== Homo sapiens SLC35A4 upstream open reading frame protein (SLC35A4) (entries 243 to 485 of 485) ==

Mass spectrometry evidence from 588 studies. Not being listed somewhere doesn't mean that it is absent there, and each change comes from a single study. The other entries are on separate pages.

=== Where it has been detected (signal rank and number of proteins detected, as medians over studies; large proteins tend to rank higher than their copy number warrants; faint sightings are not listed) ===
MDA-MB-231 cells — no. 2700 of 5200 (12 studies, middle half 2100 to 3800)
regulatory T cells — no. 2100 of 3100 (1 study)
BeWo b30 cells — no. 2400 of 4000 (1 study)
articular chondrocytes — no. 3200 of 7200 (1 study)
A2780 cells — no. 3200 of 7300 (3 studies, 2100 to 4900)
cervical squamous cell carcinoma cells — no. 3000 of 6300 (1 study)
GSC456 glioblastoma stem cells — no. 3100 of 7000 (1 study)
HPNE cells — no. 2700 of 4900 (1 study)
organotypic epidermis — no. 3100 of 6700 (1 study)
skin-derived mast cells — no. 2400 of 4100 (1 study)
synovial fibroblasts — no. 2900 of 6000 (1 study)
CHME3 cells — no. 2300 of 3800 (1 study)
pancreas — no. 2800 of 5500 (2 studies, 1600 to 4000)
astrocytes (Homo sapiens with Human immunodeficiency virus 1 with Severe acute respiratory syndrome coronavirus 2) — no. 2800 of 5600 (1 study)
cerebral organoids — no. 3000 of 6300 (2 studies, 2800 to 3200)
WM239A cells — no. 3200 of 7200 (1 study)
pancreatic cancer cells — no. 2900 of 5900 (2 studies, 2700 to 3100)
paraganglioma — no. 2200 of 3500 (1 study)
T-ALL cells — no. 3300 of 7500 (1 study)
ES-2 cells — no. 2700 of 4800 (1 study)
lung tumor — no. 3000 of 5900 (2 studies, 2600 to 3300)
skeletal muscle myotubes — no. 2300 of 3600 (1 study)
OE19 cells — no. 2200 of 3200 (1 study)
embryoid bodies — no. 3300 of 7200 (1 study)
DAOY cells — no. 3200 of 7000 (1 study)
microglia — no. 3300 of 7200 (1 study)
MIA PaCa-2 cells — no. 2900 of 5600 (8 studies, middle half 2100 to 3300)
lung endothelial cells — no. 3600 of 8500 (1 study)
colon mucosa — no. 2700 of 4900 (1 study)
high-grade glioma — no. 2600 of 4600 (1 study)
SK-MEL-147 cells — no. 3500 of 8000 (1 study)
aortic endothelial cells — no. 3600 of 8600 (1 study)
brain microvascular endothelial cells — no. 2800 of 5100 (4 studies, 2700 to 3100)
RPE-1 cells — no. 2700 of 4600 (1 study)
MD55A3 cells — no. 3500 of 7700 (1 study)
HT-1080 cells — no. 3700 of 8500 (2 studies, 3100 to 4200)
MDA-MB-231-LM2 cells — no. 3000 of 5600 (1 study)
SK-N-SH cells (Homo sapiens with Severe acute respiratory syndrome coronavirus 2) — no. 2700 of 4600 (1 study)
OECM-1 cells — no. 3300 of 6700 (1 study)
dermal fibroblasts — no. 3100 of 5900 (2 studies, 2100 to 4000)
Ramos cells — no. 2900 of 5400 (2 studies, 1900 to 4000)
HT-29 cells — no. 2900 of 5200 (2 studies, 2100 to 3700)
astrocytes — no. 3000 of 5600 (1 study)
intracellular in epithelial cells (Pseudomonas aeruginosa with Homo sapiens) — no. 2600 of 4200 (1 study)
SKOV3-IP1 cells — no. 3200 of 6300 (1 study)
PSN1 cells — no. 3800 of 8900 (1 study)
breast tumor — no. 3100 of 5700 (2 studies, 2400 to 3800)
induced pluripotent stem cells — no. 3600 of 7600 (8 studies, middle half 2800 to 4100)
endometrium — no. 2600 of 4000 (1 study)
LNCaP AI cells — no. 3400 of 6700 (1 study)
soleus muscle — no. 2800 of 4700 (2 studies, 1800 to 3800)
BLM cells — no. 3600 of 7700 (1 study)
iPSC-derived neural cells — no. 3700 of 8300 (1 study)
IGROV1 cells — no. 3000 of 5200 (1 study)
glioblastoma cells — no. 3100 of 5400 (2 studies, 1700 to 4400)
MDA-MB-468 cells — no. 3100 of 5600 (3 studies, 2400 to 4000)
cancer cell lines — no. 3500 of 6900 (2 studies, 2600 to 4400)
PeTa cells — no. 2600 of 3700 (1 study)
Ewing sarcoma xenograft tumors (Homo sapiens with Mus musculus) — no. 3200 of 5600 (1 study)
U937 cells — no. 3500 of 6800 (2 studies, 3100 to 3900)
H441 cells — no. 3700 of 7700 (2 studies, 3200 to 4200)
placenta barrier model — no. 3600 of 7000 (1 study)
HFF-1 cells (Homo sapiens with Human betaherpesvirus 5) — no. 3100 of 5100 (1 study)
melanoma cells — no. 3400 of 6100 (2 studies, 3000 to 3800)
22Rv1 cells — no. 3700 of 7300 (1 study)
mesenchymal stem cells — no. 3600 of 6800 (1 study)
coronary artery smooth muscle cells — no. 2800 of 4000 (1 study)
right atrium — no. 3200 of 5200 (1 study)
brain endothelial cells — no. 4000 of 8500 (1 study)
kidney tubules — no. 3100 of 5000 (1 study)
U251 cells — no. 3200 of 5400 (3 studies, 2400 to 3400)
stem cell-derived cerebral organoids — no. 3300 of 5600 (1 study)
naive T cells — no. 3200 of 5400 (1 study)
bronchial epithelial cells — no. 3300 of 5500 (1 study)
liver spheroids — no. 3400 of 5900 (1 study)
IMR-90 cells — no. 3800 of 7500 (1 study)
NB1 cells — no. 3600 of 6700 (1 study)
bronchial epithelial cells (Homo sapiens with Severe acute respiratory syndrome-related coronavirus) — no. 3300 of 5400 (1 study)
cortical organoids — no. 3300 of 5500 (2 studies, 2800 to 3900)
NCI-H1975 cells — no. 4000 of 7900 (1 study)
gastric cancer cell lines — no. 3900 of 7500 (1 study)
liver sinusoidal endothelial cells — no. 3700 of 6800 (1 study)
DKFZ-BT40 cells — no. 3400 of 5600 (1 study)
hepatic stellate cells — no. 3600 of 6400 (1 study)
OCI-AML2 cells — no. 3000 of 4400 (1 study)
memory T cells — no. 3400 of 5500 (1 study)
colon organoids — no. 3900 of 7500 (1 study)
HPAF-II cells — no. 3200 of 4900 (1 study)
BT-20 cells — no. 3600 of 6000 (2 studies, 1500 to 5600)
KYSE-270 cells — no. 4200 of 8300 (1 study)
mesangial cells — no. 3800 of 6800 (1 study)
HaCaT cells — no. 4200 of 8400 (1 study)
SK-N-BE(2) cells — no. 3500 of 5600 (1 study)
ovarian clear cell carcinoma cells — no. 3600 of 6100 (1 study)
foreskin fibroblasts — no. 3900 of 7200 (1 study)
liver metastasis — no. 3900 of 7000 (1 study)
LP-1 cells — no. 4200 of 8100 (1 study)
pancreatic tumor — no. 3500 of 5700 (2 studies, 1500 to 5500)
COR-L24 cells — no. 4300 of 8500 (1 study)
adrenal gland — no. 3900 of 6900 (2 studies, 3700 to 4200)
HCT116 cells — no. 3800 of 6600 (10 studies, middle half 2900 to 4900)
bronchial epithelial cells (Homo sapiens with Severe acute respiratory syndrome coronavirus 2) — no. 3500 of 5400 (1 study)
A375 cells — no. 3700 of 6100 (7 studies, 1500 to 4200)
LM2 cells — no. 4100 of 7400 (1 study)
iPSC-derived astrocytes — no. 3900 of 6800 (3 studies, 1800 to 4500)
HUVEC — no. 4100 of 7300 (2 studies, 3800 to 4300)
transplanted colon organoids — no. 3300 of 4700 (1 study)
glioma stem cells — no. 4400 of 8500 (2 studies, 3700 to 5200)
HFF-1 cells — no. 3500 of 5400 (1 study)
U1 cells (Homo sapiens with Human immunodeficiency virus 1) — no. 3900 of 6400 (1 study)
choroid plexus organoids — no. 3800 of 6300 (1 study)
iPSC-derived astrocytes (Homo sapiens with JC polyomavirus) — no. 4200 of 7600 (1 study)
NT2-D1 cells — no. 3400 of 5000 (1 study)
bone marrow mesenchymal stromal cells — no. 3800 of 5800 (1 study)
EGI-1 cells — no. 3800 of 5800 (1 study)
A549 cells (Homo sapiens with Human adenovirus C serotype 5) — no. 3800 of 5600 (1 study)
MCF7 and T47D cells — no. 4300 of 7400 (1 study)
kidney tubular epithelial cells — no. 4900 of 9200 (1 study)
white matter — no. 4300 of 6900 (1 study)
SK-N-BE(2) cells (Homo sapiens with Human alphaherpesvirus 3) — no. 3900 of 5600 (1 study)
T24 cells — no. 3900 of 5700 (1 study)
SU.86.86 cells — no. 4700 of 7900 (1 study)
enteroids — no. 4200 of 6300 (1 study)
ARPE-19 cells — no. 4900 of 8300 (1 study)
TEX cells — no. 4400 of 6800 (1 study)
GP2d cells — no. 4200 of 6200 (1 study)
hippocampal graft (Homo sapiens with Mus musculus) — no. 4700 of 7600 (1 study)
iPSC-derived midbrain progenitor cells — no. 4400 of 6700 (1 study)
umbilical vein endothelial cells — no. 4400 of 6500 (1 study)
1BR3-hTERT cells — no. 4800 of 7400 (1 study)
OCI-Ly1 cells — no. 5100 of 7900 (1 study)
medulloblastoma — no. 5000 of 7700 (2 studies, 4800 to 5300)
OPM-2 cells — no. 5200 of 8100 (1 study)
medulloblastoma tumor — no. 5300 of 8300 (1 study)
NCI-H660 cells — no. 5900 of 9500 (1 study)
D283 Med cells — no. 6200 of 9600 (1 study)

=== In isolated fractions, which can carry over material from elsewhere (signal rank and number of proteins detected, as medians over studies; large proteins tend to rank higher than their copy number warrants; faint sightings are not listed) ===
U2OS cells, mitochondrial membranes — no. 170 of 3600 (1 study)
induced pluripotent stem cells, mitochondria-enriched membranes — no. 180 of 3300 (1 study)
K562 cells, mitochondria insoluble fraction — no. 210 of 2700 (1 study)
HEK293T cells, mitochondria — no. 280 of 2800 (2 studies, 170 to 390)
umbilical vein endothelial cells, mitochondria — no. 360 of 2900 (1 study)
SK-N-AS cells, plasma membrane — no. 530 of 4400 (1 study)
umbilical vein endothelial cells, mitochondria (Homo sapiens with Acinetobacter baumannii) — no. 420 of 2600 (1 study)
Kelly cells, plasma membrane — no. 490 of 3400 (1 study)
U2OS cells, mitochondria-enriched membranes — no. 540 of 3900 (1 study)
SK-N-BE(2)-C cells, plasma membrane — no. 640 of 4900 (1 study)
P493-6 cells, membranes — no. 520 of 2700 (1 study)
K562 cells, mitochondria soluble fraction — no. 470 of 2200 (1 study)
MCF7 cells, membrane and organelle fraction — no. 460 of 1800 (1 study)
neuroblastoma xenograft, plasma membrane — no. 720 of 4300 (1 study)
IMR-5 cells, plasma membrane — no. 760 of 4500 (1 study)
SH-SY5Y cells, plasma membrane — no. 830 of 4600 (1 study)
HEK293 cells, mitochondria — no. 700 of 3100 (4 studies, 610 to 800)
SHEP21N cells, membranes — no. 790 of 3200 (1 study)
fibroblasts, mitochondria-enriched membranes — no. 780 of 3100 (1 study)
glioblastoma cells, mitochondria-associated membranes — no. 1300 of 7500 (1 study)
NCCIT cells, membranes — no. 920 of 3400 (1 study)
PC-3 cells, membranes — no. 1300 of 4600 (1 study)
IMR-90 cells, soluble fraction — no. 2000 of 7100 (1 study)

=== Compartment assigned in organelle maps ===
mitochondrion — Flp-In 293 cells, HEK293 cells, iNeurons, iPSC-CMs, A549 cells
mitochondrion (UniProt gives Golgi) — NCI-H1568 cells, NCI-H1975 cells, NCI-H2009 cells, NCI-H727 cells

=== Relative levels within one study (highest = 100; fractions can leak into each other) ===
SH-4 cells 100, SK-MEL-3 cells 98, SK-MEL-1 cells 92, G-361 cells 60, down to A375 cells 38
TT cells 100, COR-L24 cells 46, KYSE-270 cells 44, SU.86.86 cells 28
HEK293T cells 100, RPE1 cells 61, U2OS cells 54, HCT116 cells 32
PLC/PRF/5 cells 100, HLF cells 98, SNU-387 cells 97, HLE cells 88, down to Huh7 cells 32
NCI-H2030 cells 100, K562 cells 97, MCF7 cells 85, SK-MEL-147 cells 70, down to A431 cells 43
PLC/PRF/5 cells 100, HLF cells 98, SNU-387 cells 97, HLE cells 89, down to Huh7 cells 32
GIN28 cells 100, GIN8 cells 63, astrocytes 49, GIN31 cells 33
GIN28 cells membranes 100, GIN8 cells membranes 59, astrocytes membranes 53, GIN31 cells membranes 40
OVSAHO cells 100, CaOV3 cells 86, KURAMOCHI cells 73, SK-OV-3 cells 65, down to IGROV1 cells 35
MCF10A cells 100, BT-549 cells 67, MDA-MB-231 cells 37
fractions of MDA-MB-231 cells: motile vesicles 100, blebbisomes 64, large extracellular vesicles 44, small extracellular vesicles 1

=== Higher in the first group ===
adrenal gland tissue from children; adrenocortical tumour vs normal adrenal tissue: 1.6-fold (n=32)
human ASC/TERT1 adipose-derived mesenchymal stem cells carrying an empty vector; osteogenic induction for 14 days vs growth medium (day 0), mock control cells: 1.8-fold (n=3)
primary human brain astrocytes cultured from healthy cortical tissue; SARS-CoV-2 infection vs mock: 1.3-fold (n=3)
human bone marrow-derived mesenchymal stromal cells expanded in culture; adipogenic differentiation (14 days) vs undifferentiated: 3.1-fold (n=5)
cultured human cancer cells; IMT1 (96 h) vs untreated: 1.3-fold (n=5)
cultured human cells; STM METTL3 inhibitor vs DMSO: 1.7-fold (n=4)
adipocytes differentiated in culture from stromal vascular fraction cells of human subcutaneous adipose tissue; rosiglitazone vs solvent control: 4.1-fold (n=7)
mitochondria isolated from human HEK293 cells; YME1L siRNA vs control siRNA, in wild type: 1.6-fold (n=3)
human HEK293T cells; chronic heat stress 39 °C for 1 day vs 37 °C, wild type: 1.8-fold (n=3)
human HEK293T cells; chronic heat stress 39 °C for 4 days vs 37 °C, wild type: 1.9-fold (n=3)
human HMC3 microglial cells; Torin2 (24 h) vs DMSO: 1.5-fold (n=3)
proliferative early-passage human IMR90 lung fibroblasts; Inflachromene (5 days) vs untreated: 2.1-fold (n=3)
H9 human embryonic stem cells differentiating into induced neurons by NGN2 induction; day 6 vs day 0 of neuronal differentiation: 1.3-fold (n=2)
H9 human embryonic stem cells differentiating into induced neurons by NGN2 induction; day 8 vs day 0 of neuronal differentiation: 1.4-fold (n=2)
H9 human embryonic stem cells differentiating into induced neurons by NGN2 induction; day 10 vs day 0 of neuronal differentiation: 1.5-fold (n=2)
H9 human embryonic stem cells differentiating into induced neurons by NGN2 induction; day 12 vs day 0 of neuronal differentiation: 1.5-fold (n=2)
human iPSC-derived cardiomyocytes; day 60 vs day 5 of maturation, wild type: 4.1-fold (n=3)
human induced pluripotent stem cells differentiated into keratinocytes in culture; passage 0 vs day 17 of differentiation: 2.8-fold (n=5)
human jejunal enteroids derived from adult stem cells; apical-out suspension culture vs Matrigel culture, both in differentiation medium for 6 days: 1.6-fold (n=4)
human MCF7 breast cancer cells; long-term estrogen deprivation vs parental regular medium: 1.5-fold (n=3)
human OMM2.5 uveal melanoma cells expressing Cas9 with a doxycycline-inducible CDS2 sgRNA; doxycycline-induced CDS2 knockout vs DMSO vehicle: 1.6-fold (n=3)
human pancreatic ductal adenocarcinoma cells; sotorasib (5 days) vs DMSO: 2.3-fold (n=3)
human SH-SY5Y neuroblastoma cells; differentiated vs undifferentiated, wild type: 1.8-fold (n=3)
full-thickness skin biopsies from leg wounds of healthy older adults; 2 days after wounding vs 1 day after wounding: 1.6-fold (n=14)
PMA-differentiated human THP-1 macrophages stimulated with LPS and IFNγ for 3 h; 2-bromopalmitate vs DMSO vehicle: 2.1-fold (n=3)
PMA-differentiated human THP-1 macrophages vs human THP-1 cells; PMA-differentiated M0 macrophages vs undifferentiated THP-1 monocytes: 4.8-fold (n=3)
human U937 promonocytic cells; DON vs untreated: 1.3-fold (n=3)
human U937 promonocytic cells; DON plus prostratin vs untreated: 1.4-fold (n=3)
human WERI-RB1 retinoblastoma cells; etoposide-resistant WERI-ETOR vs parental WERI-RB1: 2.3-fold (n=5)

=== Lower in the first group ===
human A549-ACE2 cells; SARS-CoV-2 infection (24 h) vs uninfected: 1.7-fold (n=2)
brain organoids derived from human induced pluripotent stem cells; prototypic OROV BeAn infection vs mock: quantified only in Mock (n=3)
human Calu-3 cells; SARS-CoV-2 infection (24 h) vs mock: 1.6-fold (n=3)
engineered cardiac microtissues from human embryonic stem cell-derived cardiomyocytes and fibroblasts; hESC-macrophage engraftment vs no macrophages, day 3: 1.5-fold (n=7)
brain microvessels isolated from post-mortem human cortex; development group (neonates and infants) vs children and adults: 4.4-fold (n=10)
human cerebral organoids derived from stem cells; day 43 vs day 0 of differentiation: 1.4-fold (n=4)
human cerebral organoids derived from stem cells; day 70 vs day 0 of differentiation: 1.7-fold (n=4)
human cerebral organoids derived from stem cells; day 120 vs day 0 of differentiation: 1.6-fold (n=4)
extracellular vesicles isolated from the interstitium of human colon tissue; colon tumour vs non-tumour mucosa: 2.2-fold (n=10)
human neural stem cells differentiated in culture for 14 days vs human neural stem cells in culture; 14 days of differentiation (PBS) vs undifferentiated: 1.6-fold (n=3)
human DU145 prostate cancer cells; GC7 vs untreated: 1.6-fold (n=3)
embryoid bodies differentiated from human HS980 embryonic stem cells vs human HS980 embryonic stem cells; embryoid body differentiation vs undifferentiated stem cells: 1.5-fold (n=3)
human HEK293 cells; BI03058451 (1 µM, 24 h) vs DMSO: 2-fold (n=3)
human HEK293 cells; cycloheximide (100 µg/ml, 24 h) vs DMSO: 2-fold (n=3)
human HEK293 cells; CC-885 (1 µM, 24 h) vs DMSO: 2-fold (n=3)
human HEK293T cells; ATP5PD knockout vs wild type: 1.7-fold (n=3)
human HEK293T cells; miR-34a vs negative control siRNA: 1.4-fold (n=5)
human HEK293T cells; abasic-modified miR-34a vs negative control siRNA: 1.5-fold (n=5)
human HT-1080 fibrosarcoma cells; elesclomol with CuCl2 vs vehicle (DMSO): 1.3-fold (n=3)
human HT-29 colorectal adenocarcinoma cells; 25 µM mitragynine (24 h) vs DMSO vehicle: 1.7-fold (n=5)
H9 human embryonic stem cells differentiating into induced neurons by NGN2 induction; day 1 vs day 0 of neuronal differentiation: 1.4-fold (n=2)
human iPSC-derived (KOLF2.1J) neurons differentiated for 21 days; HSV-1 (MOI 1, 5 days) vs mock infection: 1.7-fold (n=3)
kidney organoids differentiated from human induced pluripotent stem cells; day 34 vs day 22 of differentiation: 1.5-fold (n=3)
immortalized human KM155C25 skeletal muscle satellite cells; differentiation day 3 (72 h) vs proliferating myoblasts (day -1): 1.5-fold (n=3)
immortalized human KM155C25 skeletal muscle satellite cells; differentiation day 4 (96 h) vs proliferating myoblasts (day -1): 1.5-fold (n=3)
human MDA-MB-231 breast cancer cells vs human MCF-10A breast epithelial cells; MDA-MB-231 triple-negative breast cancer cells vs non-tumorigenic MCF-10A cells: 2.7-fold (n=9)
human SW620 colorectal adenocarcinoma cells vs human SW480 colorectal adenocarcinoma cells; SW620 vs SW480 cells: 1.9-fold (n=3)
tissue-engineered human veins; reconditioning with whole blood vs decellularized: 2.1-fold (n=15)

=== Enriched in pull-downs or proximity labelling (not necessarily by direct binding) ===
anti-FLAG pull-downs from human cultured cells; TMEM126A-Flag pull-down vs wild-type control, digitonin: quantified only in TMEM126A-Flag Dig (n=3)
anti-FLAG pull-downs from human HEK293 cells; FLAG-SFXN4 pull-down vs control pull-down: quantified only in FLAG-SFXN4 (n=3)
anti-FLAG pull-downs of mitochondria from human HEK293 Flp-In T-REx cells; FLAG-TOM20 pull-down vs control pull-down: 2.1-fold (n=4)
pull-downs with recombinant K57A-Rlig1 from lysates of human HEK293 Rlig1-knockout cells vs pull-downs with beads alone from lysates of human HEK293 Rlig1-knockout cells; K57A-Rlig1 pull-down vs bead control, unstressed cells: 4.6-fold (n=3)
pull-downs with recombinant K57A-Rlig1 from lysates of human HEK293 Rlig1-knockout cells vs pull-downs with beads alone from lysates of human HEK293 Rlig1-knockout cells; K57A-Rlig1 pull-down vs bead control, menadione-treated cells: quantified only in K57A-Rlig1 (n=3)
anti-FLAG pull-downs from mitochondria of human HEK293T cells; TOMM22-FLAG pull-down vs empty vector pull-down, both after tBu-PhoX crosslinking: 2.6-fold (n=5)

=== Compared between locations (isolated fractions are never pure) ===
Homo sapiens; primary adipocytes vs stromal vascular fraction: 1.6-fold higher (n=7)
Homo sapiens CD4+ T cells; membrane/organelle fraction vs cytosol, resting cells: 4.7-fold higher (n=3)
Homo sapiens; HCT116 vs HCT15 cells, both with BSA vehicle: 2.6-fold lower (n=6)
Homo sapiens; hepatic stellate cells vs hepatocytes: 3.1-fold lower (n=3)
Homo sapiens; liver sinusoidal endothelial cells vs hepatocytes: 2.8-fold lower (n=3)
extracellular vesicles from human MDA-MB-231 breast cancer cells; MoVes vs small EVs: 100-fold higher (n=3)
human neural stem cells; nucleus vs whole cell input: 1.6-fold lower (n=4)
Homo sapiens; RKO cells vs iPSCs: 1.4-fold lower (n=3)